# Srrm1, Serine and arginine repetitive matrix 1, Rattus norvegicus

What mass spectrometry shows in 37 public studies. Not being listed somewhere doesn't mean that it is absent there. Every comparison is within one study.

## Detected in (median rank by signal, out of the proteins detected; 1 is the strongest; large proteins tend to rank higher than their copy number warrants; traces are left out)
• R28 cells: rank 270 of 4200 (1 study)
• INS-1E cells: rank 1500 of 10000 (1 study)
• thymus: rank 1100 of 3800 (1 study)
• NR8383 cells: rank 1500 of 6000 (1 study)
• INS-1 cells: rank 1400 of 5000 (1 study)
• neocortex: rank 1200 of 3300 (1 study)
• cultured neuronal cells: rank 1700 of 6300 (1 study)
• bone marrow mesenchymal stromal cells: rank 2000 of 7300 (1 study)
• PC12 cells: rank 1400 of 3600 (1 study)
• spermatocytes: rank 1700 of 4300 (1 study)
• astrocytes: rank 1600 of 3700 (1 study)
• testis: rank 2000 of 4400 (2 studies, 1400 to 2500)
• Sertoli cells: rank 2000 of 4400 (1 study)
• hippocampus: rank 2800 of 8000 (3 studies, 2000 to 4900)
• atrial cardiomyocytes: rank 2000 of 4400 (1 study)
• RCS cells: rank 1800 of 3400 (1 study)
• neurointermediate lobe of pituitary: rank 2800 of 7400 (2 studies, 2300 to 3300)
• spermatids: rank 2300 of 4200 (1 study)
• nucleus accumbens: rank 2700 of 5900 (2 studies, 2200 to 3200)
• lung: rank 3400 of 7600 (2 studies)
• submandibular gland: rank 2700 of 4700 (1 study)
• cardiomyocytes: rank 3000 of 5500 (1 study)
• cortical neurons: rank 2900 of 4700 (1 study)
• spinal cord: rank 3800 of 6700 (2 studies, 3700 to 3900)
• heart primordium: rank 4100 of 7200 (1 study)
• kidney: rank 4200 of 7600 (2 studies, 3800 to 4700)
• cerebellum molecular layer: rank 3500 of 5100 (1 study)
• primitive heart tube: rank 4200 of 7100 (1 study)
• left atrium: rank 3700 of 5600 (1 study)
• kidney tubules: rank 3900 of 5900 (1 study)
• right ventricle: rank 3700 of 5300 (1 study)
• left ventricle: rank 3700 of 5400 (1 study)
• right atrium: rank 3900 of 5700 (1 study)

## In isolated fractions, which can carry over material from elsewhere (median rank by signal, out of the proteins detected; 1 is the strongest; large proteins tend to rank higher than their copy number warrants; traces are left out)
• INS-1E cells, nucleus: rank 460 of 9300 (1 study)
• INS-1E cells, membranes: rank 1500 of 9300 (1 study)

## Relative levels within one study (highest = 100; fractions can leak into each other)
• fractions of INS-1E cells: nucleus 100, whole 15, membranes 15, cytoplasm 1

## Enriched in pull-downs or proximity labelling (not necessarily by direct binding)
• wild-type 14-3-3 pull-down vs K49E mutant 14-3-3 pull-down, both with vehicle — GST-14-3-3 epsilon pull-downs from cortical neuron lysate of embryonic rats — quantified only in WT vehicle (n=3)

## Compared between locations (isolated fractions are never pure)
• cytoplasm vs total lysate — Rattus norvegicus INS-1E cells — 22-fold lower (n=3)
• nucleus vs total lysate — Rattus norvegicus INS-1E cells — 6.3-fold higher (n=3)
• testis vs kidney — Rattus norvegicus — 2.1-fold higher (n=4)

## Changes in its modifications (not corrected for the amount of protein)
• S209 phosphorylation (B2RYB3): myocardial hypertrophy and fibrosis model vs control — rat cardiac cells in an in vitro model of myocardial hypertrophy and fibrosis — 2-fold higher (n=3)
• S260 phosphorylation (B2RYB3): hyperosmotic stress vs untreated — differentiated rat L6 myotubes — 2.8-fold lower (n=3)
• S389 phosphorylation (B2RYB3): hyperosmotic stress vs untreated — differentiated rat L6 myotubes — 3.8-fold lower (n=3)
• S391 phosphorylation (B2RYB3): hyperosmotic stress vs untreated — differentiated rat L6 myotubes — 3.8-fold lower (n=3)
• S427 phosphorylation (B2RYB3): hyperosmotic stress vs untreated — differentiated rat L6 myotubes — 4.3-fold lower (n=3)
• S429 phosphorylation (B2RYB3): hyperosmotic stress vs untreated — differentiated rat L6 myotubes — 3.3-fold lower (n=3)
• S461 phosphorylation (B2RYB3): hyperosmotic stress vs untreated — differentiated rat L6 myotubes — 2-fold lower (n=3)
• S463 phosphorylation (B2RYB3): hyperosmotic stress vs untreated — differentiated rat L6 myotubes — 1.8-fold lower (n=3)
• S530 phosphorylation (B2RYB3): DNP vs untreated — differentiated rat L6 myotubes — quantified only in DNP (n=4)
• S558 and/or S560 phosphorylation (B2RYB3): hyperosmotic stress vs untreated — differentiated rat L6 myotubes — 2.2-fold lower (n=3)
• S640 phosphorylation (B2RYB3): thapsigargin vs untreated — differentiated rat L6 myotubes — 25-fold lower (n=4)
• S642 phosphorylation (B2RYB3): hyperosmotic stress vs untreated — differentiated rat L6 myotubes — 3.5-fold lower (n=3)
• S687 and/or S689 phosphorylation (B2RYB3): thapsigargin vs untreated — differentiated rat L6 myotubes — quantified only in thapsigargin (n=4)
• S716 and/or S718 phosphorylation (B2RYB3): hyperosmotic stress vs untreated — differentiated rat L6 myotubes — 9.4-fold lower (n=3)
• S728 and/or T730 phosphorylation (B2RYB3): hyperosmotic stress vs untreated — differentiated rat L6 myotubes — 8.4-fold lower (n=3)
• S741 phosphorylation (B2RYB3): hyperosmotic stress vs untreated — differentiated rat L6 myotubes — 1.8-fold lower (n=3)
• S743 phosphorylation (B2RYB3): hyperosmotic stress vs untreated — differentiated rat L6 myotubes — 3.2-fold lower (n=3)
• S746 phosphorylation (B2RYB3): hyperosmotic stress vs untreated — differentiated rat L6 myotubes — 5.5-fold lower (n=3)
• S786 phosphorylation (A0A8I5ZV38): polymyxin B (1.0 mg/kg, 1 h) vs vehicle — brain of adult male Sprague-Dawley rats — 2.8-fold lower (n=5)
• S877 phosphorylation (B2RYB3): hyperosmotic stress vs untreated — differentiated rat L6 myotubes — 3.5-fold lower (n=3)
• T404 phosphorylation (B2RYB3): hyperosmotic stress vs untreated — differentiated rat L6 myotubes — 4.7-fold lower (n=3)
• T763 phosphorylation (B2RYB3): DNP vs untreated — differentiated rat L6 myotubes — quantified only in DNP (n=4)
• T875 phosphorylation (B2RYB3): hyperosmotic stress vs untreated — differentiated rat L6 myotubes — 3.9-fold lower (n=3)